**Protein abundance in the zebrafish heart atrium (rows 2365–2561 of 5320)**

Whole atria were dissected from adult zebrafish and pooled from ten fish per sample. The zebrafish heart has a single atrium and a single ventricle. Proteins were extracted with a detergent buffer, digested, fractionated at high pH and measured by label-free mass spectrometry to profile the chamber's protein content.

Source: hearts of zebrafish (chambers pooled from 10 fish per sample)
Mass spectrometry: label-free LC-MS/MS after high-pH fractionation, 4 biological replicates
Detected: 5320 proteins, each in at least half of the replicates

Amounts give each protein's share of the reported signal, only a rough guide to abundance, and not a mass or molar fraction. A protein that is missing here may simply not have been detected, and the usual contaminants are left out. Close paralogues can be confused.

AP1M1 adaptor-related protein complex 1, mu 1 subunit | 14 ppm
camsap1b Calmodulin-regulated spectrin-associated protein 1-B | 14 ppm
sirt3 sirtuin (silent mating type information regulation 2 homolog) 3 (S. cerevisiae) | 14 ppm
BX511034.2 Uncharacterized protein | 14 ppm
TIMM21 translocase of inner mitochondrial membrane 21 homolog (yeast) | 14 ppm
atp1a2a ATPase, Na+/K+ transporting, alpha 2a polypeptide | 14 ppm
larsa leucyl-tRNA synthetase a | 14 ppm
hnrnpc heterogeneous nuclear ribonucleoprotein C | 14 ppm
TARS2 threonyl-tRNA synthetase-like 2 | 14 ppm
hnrnpul1 heterogeneous nuclear ribonucleoprotein U-like 1 | 14 ppm
surf1 surfeit 1 | 14 ppm
rdh14b retinol dehydrogenase 14b (all-trans/9-cis/11-cis) | 14 ppm
MGST3 microsomal glutathione S-transferase 3 | 14 ppm
ufl1 UFM1-specific ligase 1 | 14 ppm
coro7 coronin 7 | 14 ppm
snap29 synaptosomal-associated protein 29 | 13 ppm
clpxb caseinolytic peptidase X homolog b | 13 ppm
zgc:162816 | 13 ppm
stxbp2 syntaxin binding protein 2 | 13 ppm
npm1a nucleophosmin 1a | 13 ppm
pea15 phosphoprotein enriched in astrocytes 15 | 13 ppm
atic 5-aminoimidazole-4-carboxamide ribonucleotide formyltransferase/IMP cyclohydrolase | 13 ppm
ENSDARG00000078971 synapsin II | 13 ppm
cstf1 cleavage stimulation factor, 3 pre-RNA, subunit 1 | 13 ppm
si:ch1073-126c3.2 | 13 ppm
fkbp9 FK506 binding protein 9 | 13 ppm
LOC562049 formin binding protein 1 | 13 ppm
WARS tryptophanyl-tRNA synthetase | 13 ppm
mpp6a membrane protein, palmitoylated 6a (MAGUK p55 subfamily member 6) | 13 ppm
lgmn legumain | 13 ppm
faf1 Fas associated factor 1 | 13 ppm
cstf3 cleavage stimulation factor, 3 pre-RNA, subunit 3 | 13 ppm
myl12.1 myosin, light chain 12, genome duplicate 1 | 13 ppm
prss16 protease, serine, 16 (thymus) | 13 ppm
eif3jb eukaryotic translation initiation factor 3, subunit Jb | 13 ppm
atxn2l ataxin 2-like | 13 ppm
anks1b ankyrin repeat and sterile alpha motif domain containing 1B | 13 ppm
gnas GNAS complex locus | 13 ppm
arpc5la actin related protein 2/3 complex, subunit 5-like, a | 13 ppm
LACTB2 lactamase, beta 2 | 13 ppm
cul4b cullin 4B | 13 ppm
tmem256 transmembrane protein 256 | 13 ppm
smtnl smoothelin, like | 13 ppm
psma6l proteasome (prosome, macropain) subunit, alpha type, 6, like | 13 ppm
vbp1 von Hippel-Lindau binding protein 1 | 13 ppm
isca2 iron-sulfur cluster assembly 2 | 13 ppm
itgb2 integrin, beta 2 | 13 ppm
tcn2 transcobalamin II, like | 13 ppm
oplah 5-oxoprolinase (ATP-hydrolysing) | 13 ppm
eif6 Eukaryotic translation initiation factor 6 | 13 ppm
polr2a polymerase (RNA) II (DNA directed) polypeptide A | 13 ppm
memo1 mediator of cell motility 1 | 13 ppm
adh8a alcohol dehydrogenase 8a | 13 ppm
polr2eb polymerase (RNA) II (DNA directed) polypeptide E, b | 13 ppm
palm3 paralemmin 3 | 13 ppm
pdk2a pyruvate dehydrogenase kinase, isozyme 2 | 13 ppm
cacna1c calcium channel, voltage-dependent, L type, alpha 1C subunit | 13 ppm
dnajc19 DnaJ (Hsp40) homolog, subfamily C, member 19 | 13 ppm
plpp3 phosphatidic acid phosphatase type 2B | 13 ppm
tjp2b tight junction protein 2b (zona occludens 2) | 13 ppm
cttnbp2 cortactin binding protein 2 | 13 ppm
TAMM41 TAM41, mitochondrial translocator assembly and maintenance protein, homolog (S. cerevisiae) | 13 ppm
myo1ca | 13 ppm
hcls1 hematopoietic cell-specific Lyn substrate 1 | 13 ppm
lsm14aa LSM14 homolog Aa (SCD6, S. cerevisiae) | 13 ppm
osgep tRNA N6-adenosine threonylcarbamoyltransferase | 13 ppm
fdps farnesyl diphosphate synthase (farnesyl pyrophosphate synthetase, dimethylallyltranstransferase, geranyltranstransferase) | 13 ppm
cops7a COP9 constitutive photomorphogenic homolog subunit 7A | 13 ppm
atxn2 ataxin 2 | 13 ppm
gfm2 Ribosome-releasing factor 2, mitochondrial | 13 ppm
m6pr mannose-6-phosphate receptor (cation dependent) | 13 ppm
GLB1L2 galactosidase, beta 1-like 2 | 13 ppm
as3mt arsenic (+3 oxidation state) methyltransferase | 13 ppm
ENSDARP00000126089 septin 12 | 13 ppm
snrnp70 small nuclear ribonucleoprotein 70 (U1) | 13 ppm
dmd dystrophin | 13 ppm
dap1b death associated protein 1b | 13 ppm
CNDP1 carnosine dipeptidase 1 (metallopeptidase M20 family) | 13 ppm
gnb2 guanine nucleotide binding protein (G protein), beta polypeptide 2 | 13 ppm
si:ch73-27e22.8 | 13 ppm
serpinf2a serine (or cysteine) peptidase inhibitor, clade F, member 2a | 13 ppm
rnpep arginyl aminopeptidase (aminopeptidase B) | 13 ppm
bub3 BUB3 budding uninhibited by benzimidazoles 3 homolog (yeast) | 13 ppm
mrpl46 mitochondrial ribosomal protein L46 | 13 ppm
prkar1ab protein kinase, cAMP-dependent, regulatory, type I, alpha (tissue specific extinguisher 1) b | 13 ppm
ENSDARG00000093148 Uncharacterized protein | 13 ppm
flad1 FAD synthase | 13 ppm
tprkb EKC/KEOPS complex subunit TPRKB | 13 ppm
gstz1 glutathione S-transferase zeta 1 | 13 ppm
RPL37A ribosomal protein L37a | 13 ppm, detected in 3 of 4
cltb Uncharacterized protein | 13 ppm
tollip toll interacting protein | 13 ppm
chrm2a cholinergic receptor, muscarinic 2a | 13 ppm
rpa2 replication protein A2 | 13 ppm
xpnpep3 X-prolyl aminopeptidase (aminopeptidase P) 3, putative | 12 ppm
fahd1 fumarylacetoacetate hydrolase domain containing 1 | 12 ppm
eif4e1c eukaryotic translation initiation factor 4E family member 1c | 12 ppm
ndufaf2 NADH dehydrogenase (ubiquinone) 1 alpha subcomplex, assembly factor 2 | 12 ppm
add2 adducin 2 (beta) | 12 ppm
sod3a superoxide dismutase 3, extracellular a | 12 ppm
ppm1f protein phosphatase 1F (PP2C domain containing) | 12 ppm
ggps1 geranylgeranyl diphosphate synthase 1 | 12 ppm
zgc:153913 carboxypeptidase N, polypeptide 2 | 12 ppm
sumo2b SMT3 suppressor of mif two 3 homolog 2b | 12 ppm
zgc:63587 | 12 ppm
inab internexin neuronal intermediate filament protein, alpha b | 12 ppm
sult6b1 Sulfotransferase 6B1 | 12 ppm
si:ch73-15n24.1 | 12 ppm
ddx61 | 12 ppm
scfd1 suppressor of ypt1 | 12 ppm
pon3.2 | 12 ppm
trip12 thyroid hormone receptor interactor 12 | 12 ppm
dctn4 dynactin 4 | 12 ppm
nup133 Nuclear pore complex protein Nup133 | 12 ppm
safb scaffold attachment factor B | 12 ppm
aglb amylo-1, 6-glucosidase, 4-alpha-glucanotransferase b | 12 ppm
PARG Uncharacterized protein | 12 ppm
cmbl carboxymethylenebutenolidase-like (Pseudomonas) | 12 ppm
ubap2b ubiquitin associated protein 2 | 12 ppm
ppp1cc protein phosphatase 1, catalytic subunit, gamma isoform | 12 ppm
lamp1 lysosomal-associated membrane protein 1 | 12 ppm
napga N-ethylmaleimide-sensitive factor attachment protein, gamma, like | 12 ppm
myom1a myomesin 1a (skelemin) | 12 ppm
actr10 actin-related protein 10 homolog (S. cerevisiae) | 12 ppm
LOC557028 insulin-like growth factor 2 mRNA binding protein 2b | 12 ppm
prodha proline dehydrogenase (oxidase) 1a | 12 ppm
tial1 TIA1 cytotoxic granule-associated RNA binding protein-like 1 | 12 ppm
ptgr2 prostaglandin reductase 2 | 12 ppm
ice1 KIAA0947-like (H. sapiens) | 12 ppm, detected in 3 of 4
ncstn nicastrin | 12 ppm
kpna4 karyopherin alpha 4 (importin alpha 3) | 12 ppm
CUTA cutA divalent cation tolerance homolog (E. coli) | 12 ppm
aqr aquarius homolog (mouse) | 12 ppm
ankfy1 ankyrin repeat and FYVE domain containing 1 | 12 ppm
hebp2 heme binding protein 2 | 12 ppm
bcl2l13 BCL2-like 13 (apoptosis facilitator) | 12 ppm
erlin2 Erlin-2 | 12 ppm
npm1b nucleophosmin/nucleoplasmin, 1b | 12 ppm
osgepl1 O-sialoglycoprotein endopeptidase-like 1 | 12 ppm
tbc1d5 TBC1 domain family, member 5 | 12 ppm
larp1b La ribonucleoprotein domain family, member 1B | 12 ppm
nup62l nucleoporin 62 like | 12 ppm
mrps9 mitochondrial ribosomal protein S9 | 12 ppm
zc3h7b zinc finger CCCH-type containing 7B | 12 ppm
AL935293.1 Uncharacterized protein | 12 ppm
HTRA2 HtrA serine peptidase 2 | 12 ppm
igfals insulin-like growth factor binding protein, acid labile subunit | 12 ppm
gmds GDP-mannose 4,6-dehydratase | 12 ppm
phpt1 phosphohistidine phosphatase 1 | 12 ppm
acad11 acyl-Coenzyme A dehydrogenase family, member 11 | 12 ppm
c3a.6 complement component 3 | 12 ppm
zgc:101566 | 12 ppm, detected in 3 of 4
tanc2a tetratricopeptide repeat, ankyrin repeat and coiled-coil containing 2 | 12 ppm
ptgs1 prostaglandin-endoperoxide synthase 1 | 12 ppm
trim63a tripartite motif containing 63 | 12 ppm
sec23ip SEC23 interacting protein | 12 ppm
rai14 retinoic acid induced 14 | 12 ppm
pex19 peroxisomal biogenesis factor 19 | 12 ppm
ca2 carbonic anhydrase II | 12 ppm
prkca protein kinase C, alpha | 12 ppm
dpysl5a dihydropyrimidinase-like 5a | 12 ppm
cyp2ad2 cytochrome P450, family 2, subfamily AD, polypeptide 2 | 12 ppm
nup205 nucleoporin 205 | 12 ppm
crkl v-crk sarcoma virus CT10 oncogene homolog (avian)-like | 12 ppm
rpl36a Large ribosomal subunit protein eL42 | 12 ppm
ppp1r2 protein phosphatase 1, regulatory (inhibitor) subunit 2 | 12 ppm
diablob diablo, IAP-binding mitochondrial protein b | 12 ppm
plcd1a phospholipase C, delta 1a | 12 ppm
ACSF3 Uncharacterized protein | 12 ppm
hdac10 Polyamine deacetylase HDAC10 | 12 ppm
emc2 ER membrane protein complex subunit 2 | 12 ppm
si:ch211-194p6.12 Uncharacterized protein | 12 ppm
cars cysteinyl-tRNA synthetase | 12 ppm
cdk5 cyclin-dependent protein kinase 5 | 12 ppm
smu1a smu-1 suppressor of mec-8 and unc-52 homolog a (C. elegans) | 12 ppm
rbfox1l/rbfox1 RNA binding protein fox-1 homolog 1-like | 12 ppm
tm9sf2 transmembrane 9 superfamily member 2 | 11 ppm
arl6ip1 ADP-ribosylation factor-like 6 interacting protein 1 | 11 ppm, detected in 3 of 4
u2af1 U2(RNU2) small nuclear RNA auxiliary factor 1 | 11 ppm
spega SPEG complex locus | 11 ppm
si:ch211-214b16.4 | 11 ppm
cpt1b carnitine palmitoyltransferase 1B (muscle) | 11 ppm
nmnat1-rbp7a nicotinamide nucleotide adenylyltransferase 1 | 11 ppm
tmod4 tropomodulin 4 (muscle) | 11 ppm
CYP27A1 cytochrome P450, family 27, subfamily A, polypeptide 1 | 11 ppm
smap1 stromal membrane-associated protein 1 | 11 ppm
pnn pinin, desmosome associated protein | 11 ppm
SUN2 Sad1 and UNC84 domain containing 2 | 11 ppm
stxbp1a syntaxin binding protein 1a | 11 ppm
pargb poly (ADP-ribose) glycohydrolase, like | 11 ppm
tmem177 Transmembrane protein 177 | 11 ppm
naa15b N(alpha)-acetyltransferase 15, NatA auxiliary subunit b | 11 ppm
arih1 E3 ubiquitin-protein ligase arih1 | 11 ppm
fundc1 FUN14 domain-containing protein 1 | 11 ppm
map2k2a mitogen-activated protein kinase kinase 2a | 11 ppm
slc3a2b solute carrier family 3, member 2b | 11 ppm
sbds Shwachman-Bodian-Diamond syndrome | 11 ppm